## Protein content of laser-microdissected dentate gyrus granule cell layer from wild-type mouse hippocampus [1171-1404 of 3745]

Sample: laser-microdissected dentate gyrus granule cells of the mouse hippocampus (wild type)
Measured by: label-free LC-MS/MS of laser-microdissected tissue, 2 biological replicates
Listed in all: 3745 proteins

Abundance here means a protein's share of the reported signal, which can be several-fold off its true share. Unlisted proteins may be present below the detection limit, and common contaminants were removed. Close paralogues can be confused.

Gene	Name	Amount (%)	Seen in
Zfr	Zinc finger RNA-binding protein	0.015	2/2
Lsm6	U6 snRNA-associated Sm-like protein LSm6	0.015	2/2
Ckap5	Cytoskeleton-associated protein 5	0.015	2/2
Ppm1h	Protein phosphatase 1H	0.015	2/2
Prp4k	Serine/threonine-protein kinase PRP4 homolog	0.015	2/2
Mbd3	Methyl-CpG-binding domain protein 3	0.015	2/2
Arcn1	Coatomer subunit delta	0.015	2/2
Smchd1	Structural maintenance of chromosomes flexible hinge domain-containing protein 1	0.015	2/2
Slc1a4	Neutral amino acid transporter A	0.015	2/2
Ncs1	Neuronal calcium sensor 1	0.015	2/2
Bag4	BAG family molecular chaperone regulator 4	0.015	2/2
Itpa	Inosine triphosphate pyrophosphatase	0.015	2/2
Ints3	Integrator complex subunit 3	0.015	2/2
Slc32a1	Vesicular inhibitory amino acid transporter	0.015	2/2
Nt5c	5'(3')-deoxyribonucleotidase, cytosolic type	0.015	2/2
Cd81	CD81 antigen	0.015	2/2
Sirt2	NAD-dependent protein deacetylase sirtuin-2	0.015	2/2
Bsn	Protein bassoon	0.015	2/2
Eif3b	Eukaryotic translation initiation factor 3 subunit B	0.015	2/2
Psat1	Phosphoserine aminotransferase	0.015	2/2
Reep5	Receptor expression-enhancing protein 5	0.015	2/2
Gas7	Growth arrest-specific protein 7	0.015	2/2
Txnl1	Thioredoxin-like protein 1	0.015	2/2
Ppm1e	Protein phosphatase 1E	0.015	2/2
Erc2	ERC protein 2	0.015	2/2
Eef1e1	Eukaryotic translation elongation factor 1 epsilon-1	0.015	2/2
Rnps1	RNA-binding protein with serine-rich domain 1	0.015	2/2
Arsb	Arylsulfatase B	0.015	2/2
G3bp1	Ras GTPase-activating protein-binding protein 1	0.015	2/2
Stum	Protein stum homolog	0.015	2/2
Psmc5	26S proteasome regulatory subunit 8	0.015	2/2
Znf512	Zinc finger protein 512	0.015	2/2
Gatad2b	Transcriptional repressor p66-beta	0.015	2/2
Bphl	Serine hydrolase BPHL	0.015	2/2
Txnrd2	Thioredoxin reductase 2, mitochondrial	0.014	2/2
Hint2	Adenosine 5'-monophosphoramidase HINT2	0.014	2/2
Actn4	Alpha-actinin-4	0.014	2/2
Eif3i	Eukaryotic translation initiation factor 3 subunit I	0.014	2/2
Tomm34	Mitochondrial import receptor subunit TOM34	0.014	2/2
Cops3	COP9 signalosome complex subunit 3	0.014	2/2
Mpp2	MAGUK p55 subfamily member 2	0.014	2/2
Prps1	Ribose-phosphate pyrophosphokinase 1	0.014	2/2
Snrpb2	U2 small nuclear ribonucleoprotein B''	0.014	2/2
Tm9sf3	Transmembrane 9 superfamily member 3	0.014	2/2
Pc	Pyruvate carboxylase, mitochondrial	0.014	2/2
Dctn1	Dynactin subunit 1	0.014	2/2
Abhd12	Lysophosphatidylserine lipase ABHD12	0.014	2/2
Ppt1	Palmitoyl-protein thioesterase 1	0.014	2/2
Ube2o	(E3-independent) E2 ubiquitin-conjugating enzyme UBE2O	0.014	2/2
Copb2	Coatomer subunit beta'	0.014	2/2
Lman1	Protein ERGIC-53	0.014	2/2
Vti1b	Vesicle transport through interaction with t-SNAREs homolog 1B	0.014	2/2
Dmxl2	DmX-like protein 2	0.014	2/2
Pkia	cAMP-dependent protein kinase inhibitor alpha	0.014	2/2
Vps26b	Vacuolar protein sorting-associated protein 26B	0.014	2/2
Scamp5	Secretory carrier-associated membrane protein 5	0.014	2/2
Zbtb18	Zinc finger and BTB domain-containing protein 18	0.014	2/2
Idh1	Isocitrate dehydrogenase [NADP] cytoplasmic	0.014	2/2
Gaa	Lysosomal alpha-glucosidase	0.014	2/2
Cstf2	Cleavage stimulation factor subunit 2	0.014	2/2
Cacna2d1	Voltage-dependent calcium channel subunit alpha-2/delta-1	0.014	2/2
Aldh6a1	Methylmalonate-semialdehyde/malonate-semialdehyde dehydrogenase [acylating], mitochondrial	0.014	2/2
Nptxr	Neuronal pentraxin receptor	0.014	2/2
Tollip	Toll-interacting protein	0.014	2/2
Rpl30	Large ribosomal subunit protein eL30	0.014	2/2
Atxn10	Ataxin-10	0.014	2/2
Rps6ka5	Ribosomal protein S6 kinase alpha-5	0.014	2/2
Cdc37	Hsp90 co-chaperone Cdc37	0.014	2/2
Sv2b	Synaptic vesicle glycoprotein 2B	0.014	2/2
Hsd17b10	3-hydroxyacyl-CoA dehydrogenase type-2	0.014	2/2
Pde1b	Dual specificity calcium/calmodulin-dependent 3',5'-cyclic nucleotide phosphodiesterase 1B	0.014	2/2
Lzts3	Leucine zipper putative tumor suppressor 3	0.014	2/2
Nipsnap2	Protein NipSnap homolog 2	0.014	2/2
Ruvbl2	RuvB-like 2	0.014	2/2
Cadm3	Cell adhesion molecule 3	0.014	2/2
Hook3	Protein Hook homolog 3	0.014	2/2
Hacd3	Very-long-chain (3R)-3-hydroxyacyl-CoA dehydratase 3	0.014	2/2
Nfib	Nuclear factor 1 B-type	0.014	2/2
Psmd8	26S proteasome non-ATPase regulatory subunit 8	0.014	2/2
Nampt	Nicotinamide phosphoribosyltransferase	0.014	2/2
Rab5a	Ras-related protein Rab-5A	0.014	2/2
Sfr1	Swi5-dependent recombination DNA repair protein 1 homolog	0.014	2/2
Ppp1r9b	Neurabin-2	0.014	2/2
Rcn2	Reticulocalbin-2	0.014	2/2
Atrx	Transcriptional regulator ATRX	0.014	2/2
Wdr7	WD repeat-containing protein 7	0.014	2/2
Nptx1	Neuronal pentraxin-1	0.014	2/2
Arfgef2	Brefeldin A-inhibited guanine nucleotide-exchange protein 2	0.014	2/2
Cygb	Cytoglobin	0.014	2/2
Grhpr	Glyoxylate reductase/hydroxypyruvate reductase	0.014	2/2
Cadm2	Cell adhesion molecule 2	0.014	2/2
Rab35	Ras-related protein Rab-35	0.014	2/2
Vps51	Vacuolar protein sorting-associated protein 51 homolog	0.014	2/2
Pgd	6-phosphogluconate dehydrogenase, decarboxylating	0.014	2/2
Ctsb	Cathepsin B	0.014	2/2
Dlg2	Disks large homolog 2	0.013	2/2
Wdr37	WD repeat-containing protein 37	0.013	2/2
Ndrg4	Protein NDRG4	0.013	2/2
Alg2	Alpha-1,3/1,6-mannosyltransferase ALG2	0.013	2/2
Arl3	ADP-ribosylation factor-like protein 3	0.013	2/2
Fbl	rRNA 2'-O-methyltransferase fibrillarin	0.013	2/2
Scarb2	Lysosome membrane protein 2	0.013	2/2
Aimp1	Aminoacyl tRNA synthase complex-interacting multifunctional protein 1	0.013	2/2
Rac1	Ras-related C3 botulinum toxin substrate 1	0.013	2/2
Alcam	CD166 antigen	0.013	2/2
Ndufb4	NADH dehydrogenase [ubiquinone] 1 beta subcomplex subunit 4	0.013	2/2
Hebp1	Heme-binding protein 1	0.013	2/2
Ndrg3	Protein NDRG3	0.013	2/2
Rilpl1	RILP-like protein 1	0.013	2/2
Usp7	Ubiquitin carboxyl-terminal hydrolase 7	0.013	2/2
Psmd12	26S proteasome non-ATPase regulatory subunit 12	0.013	2/2
Dlg3	Disks large homolog 3	0.013	2/2
Samm50	Sorting and assembly machinery component 50 homolog	0.013	2/2
Gng7	Guanine nucleotide-binding protein G(I)/G(S)/G(O) subunit gamma-7	0.013	2/2
Ryr2	Ryanodine receptor 2	0.013	2/2
Nars1	Asparagine--tRNA ligase, cytoplasmic	0.013	2/2
Smap1	Stromal membrane-associated protein 1	0.013	2/2
Psmc4	26S proteasome regulatory subunit 6B	0.013	2/2
Hadh	Hydroxyacyl-coenzyme A dehydrogenase, mitochondrial	0.013	2/2
Anxa11	Annexin A11	0.013	2/2
Tln2	Talin-2	0.013	2/2
Csde1	Cold shock domain-containing protein E1	0.013	2/2
Bsg	Basigin	0.013	2/2
Kiaa0513	Uncharacterized protein KIAA0513	0.013	2/2
Abhd6	Monoacylglycerol lipase ABHD6	0.013	2/2
Rps15	Small ribosomal subunit protein uS19	0.013	2/2
Diras2	GTP-binding protein Di-Ras2	0.013	2/2
Tars1	Threonine--tRNA ligase 1, cytoplasmic	0.013	2/2
Son	Protein SON	0.013	2/2
Cops8	COP9 signalosome complex subunit 8	0.013	2/2
Cdh13	Cadherin-13	0.013	2/2
Eif4g1	Eukaryotic translation initiation factor 4 gamma 1	0.013	2/2
Sfxn1	Sideroflexin-1	0.013	2/2
Eea1	Early endosome antigen 1	0.013	2/2
Slc2a1	Solute carrier family 2, facilitated glucose transporter member 1	0.013	2/2
Kars1	Lysine--tRNA ligase	0.013	2/2
Ubl5	Ubiquitin-like protein 5	0.013	1/2
Cadm1	Cell adhesion molecule 1	0.013	2/2
Eif3k	Eukaryotic translation initiation factor 3 subunit K	0.013	2/2
Sec61a1	Protein transport protein Sec61 subunit alpha isoform 1	0.013	2/2
Ddx46	Probable ATP-dependent RNA helicase DDX46	0.013	2/2
Gsta4	Glutathione S-transferase A4	0.013	2/2
Sumo1	Small ubiquitin-related modifier 1	0.013	2/2
Dnajb11	DnaJ homolog subfamily B member 11	0.013	2/2
Cmas	N-acylneuraminate cytidylyltransferase	0.013	2/2
Rhoa	Transforming protein RhoA	0.013	2/2
Mog	Myelin-oligodendrocyte glycoprotein	0.013	2/2
Vat1	Synaptic vesicle membrane protein VAT-1 homolog	0.013	2/2
C2cd2l	Phospholipid transfer protein C2CD2L	0.013	2/2
Tmed4	Transmembrane emp24 domain-containing protein 4	0.013	2/2
Asrgl1	Isoaspartyl peptidase/L-asparaginase	0.013	2/2
Mylk	Myosin light chain kinase, smooth muscle	0.013	2/2
Vamp4	Vesicle-associated membrane protein 4	0.013	2/2
Adk	Adenosine kinase	0.013	2/2
Prkar2b	cAMP-dependent protein kinase type II-beta regulatory subunit	0.013	2/2
Cops7a	COP9 signalosome complex subunit 7a	0.013	2/2
Fbxo2	F-box only protein 2	0.013	2/2
Thoc2	THO complex subunit 2	0.013	2/2
Snrnp40	U5 small nuclear ribonucleoprotein 40 kDa protein	0.013	2/2
Metap2	Methionine aminopeptidase 2	0.013	2/2
Trnt1	CCA tRNA nucleotidyltransferase 1, mitochondrial	0.013	2/2
Rasgrf1	Ras-specific guanine nucleotide-releasing factor 1	0.013	2/2
Rab12	Ras-related protein Rab-12	0.013	2/2
Snx3	Sorting nexin-3	0.013	2/2
Rbfox3	RNA binding protein fox-1 homolog 3	0.013	2/2
Polr2a	DNA-directed RNA polymerase II subunit RPB1	0.012	2/2
Tomm20	Mitochondrial import receptor subunit TOM20 homolog	0.012	2/2
Nudc	Nuclear migration protein nudC	0.012	2/2
Flot1	Flotillin-1	0.012	2/2
Trappc3	Trafficking protein particle complex subunit 3	0.012	2/2
Znf326	DBIRD complex subunit ZNF326	0.012	2/2
Mcu	Calcium uniporter protein, mitochondrial	0.012	2/2
Rprd1b	Regulation of nuclear pre-mRNA domain-containing protein 1B	0.012	2/2
Arglu1	Arginine and glutamate-rich protein 1	0.012	2/2
Cstb	Cystatin-B	0.012	2/2
Ak3	GTP:AMP phosphotransferase AK3, mitochondrial	0.012	2/2
Ufm1	Ubiquitin-fold modifier 1	0.012	2/2
Polr2b	DNA-directed RNA polymerase II subunit RPB2	0.012	2/2
Fto	Alpha-ketoglutarate-dependent dioxygenase FTO	0.012	2/2
Copg1	Coatomer subunit gamma-1	0.012	2/2
Snx12	Sorting nexin-12	0.012	2/2
Gdap1	Ganglioside-induced differentiation-associated protein 1	0.012	2/2
Scp2	Sterol carrier protein 2	0.012	2/2
Sgta	Small glutamine-rich tetratricopeptide repeat-containing protein alpha	0.012	2/2
Cul3	Cullin-3	0.012	2/2
Me1	NADP-dependent malic enzyme	0.012	2/2
Ccdc6	Coiled-coil domain-containing protein 6	0.012	2/2
Pafah1b1	Platelet-activating factor acetylhydrolase IB subunit beta	0.012	2/2
Eif3e	Eukaryotic translation initiation factor 3 subunit E	0.012	2/2
Rars1	Arginine--tRNA ligase, cytoplasmic	0.012	2/2
Ipo7	Importin-7	0.012	2/2
Ppp1r8	Nuclear inhibitor of protein phosphatase 1	0.012	2/2
Pacsin2	Protein kinase C and casein kinase substrate in neurons protein 2	0.012	2/2
Fry	Protein furry homolog	0.012	2/2
Sltm	SAFB-like transcription modulator	0.012	2/2
Dync1i1	Cytoplasmic dynein 1 intermediate chain 1	0.012	2/2
Nup93	Nuclear pore complex protein Nup93	0.012	2/2
Lin7b	Protein lin-7 homolog B	0.012	2/2
Ncoa5	Nuclear receptor coactivator 5	0.012	2/2
Txndc5	Thioredoxin domain-containing protein 5	0.012	2/2
Fis1	Mitochondrial fission 1 protein	0.012	2/2
Slc2a3	Solute carrier family 2, facilitated glucose transporter member 3	0.012	2/2
Thrb	Thyroid hormone receptor beta	0.012	1/2
Fkbp5	Peptidyl-prolyl cis-trans isomerase FKBP5	0.012	2/2
Lonp1	Lon protease homolog, mitochondrial	0.012	2/2
Srm	Spermidine synthase	0.012	2/2
Ik	Protein Red	0.012	2/2
Epha4	Ephrin type-A receptor 4	0.012	2/2
Rab3d	Ras-related protein Rab-3D	0.012	1/2
Nae1	NEDD8-activating enzyme E1 regulatory subunit	0.012	2/2
Ktn1	Kinectin	0.012	2/2
Get3	ATPase GET3	0.012	2/2
Add3	Gamma-adducin	0.012	2/2
Igsf8	Immunoglobulin superfamily member 8	0.012	2/2
Fdps	Farnesyl pyrophosphate synthase	0.012	2/2
Atox1	Copper transport protein ATOX1	0.012	2/2
Smarcb1	SWI/SNF-related matrix-associated actin-dependent regulator of chromatin subfamily B member 1	0.012	2/2
Sart1	U4/U6.U5 tri-snRNP-associated protein 1	0.012	2/2
Ap3d1	AP-3 complex subunit delta-1	0.012	2/2
Naa15	N-alpha-acetyltransferase 15, NatA auxiliary subunit	0.012	2/2
Mink1	Misshapen-like kinase 1	0.012	2/2
Nhp2	H/ACA ribonucleoprotein complex subunit 2	0.012	2/2
Camk1d	Calcium/calmodulin-dependent protein kinase type 1D	0.012	2/2
Ssr1	Translocon-associated protein subunit alpha	0.012	2/2
Rpl22l1	Ribosomal protein eL22-like 1	0.012	2/2
Plpbp	Pyridoxal phosphate homeostasis protein	0.012	2/2
Faah	Fatty-acid amide hydrolase 1	0.012	2/2
Gars1	Glycine--tRNA ligase	0.012	2/2
M6pr	Cation-dependent mannose-6-phosphate receptor	0.012	2/2
Fkbp4	Peptidyl-prolyl cis-trans isomerase FKBP4	0.012	2/2
Lman2	Vesicular integral-membrane protein VIP36	0.012	2/2
Mtrex	Exosome RNA helicase MTR4	0.012	2/2
Ppp5c	Serine/threonine-protein phosphatase 5	0.012	2/2
Lrpprc	Leucine-rich PPR motif-containing protein, mitochondrial	0.012	2/2